**Vitis vinifera Inositol-1-monophosphatase (VIT_10s0405g00030) [E0CNP0]**

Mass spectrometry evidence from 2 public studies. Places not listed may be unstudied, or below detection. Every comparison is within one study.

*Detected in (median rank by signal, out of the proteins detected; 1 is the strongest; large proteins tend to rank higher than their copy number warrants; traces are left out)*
  young leaf  #630 of 2400 (1 study)
  young leaf (Vitis vinifera with Grapevine red blotch virus)  #660 of 2400 (1 study)
  berry mesocarp  #600 of 1400 (1 study)
  leaf (Vitis vinifera with Grapevine red blotch virus)  #1500 of 3000 (1 study)
  leaf  #1500 of 2900 (1 study)
  leaf petiole (Vitis vinifera with Grapevine red blotch virus)  #1800 of 4000 (1 study)
  leaf petiole  #2000 of 3900 (1 study)

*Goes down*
  berry mesocarp of Niagara Rosada grapevine; post-veraison vs pre-veraison: 1.6x (n=3)